**IPO4 (IPO4 protein), Bos taurus [A4IFB8]**

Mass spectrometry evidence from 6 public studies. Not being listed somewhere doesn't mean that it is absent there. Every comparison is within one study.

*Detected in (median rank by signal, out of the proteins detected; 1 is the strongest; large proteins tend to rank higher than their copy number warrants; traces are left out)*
• granulosa cells  #790 of 4100 (1 study)
• MDBK cells  #1100 of 3100 (1 study)
• MDBK cells (Bos taurus with Caprine alphaherpesvirus 1)  #1200 of 3100 (1 study)
• sperm  #1300 of 2500 (1 study)
• submandibular gland  #1900 of 3100 (1 study)
• rumen epithelium  #1900 of 3000 (1 study)
• testis  #2800 of 4400 (1 study)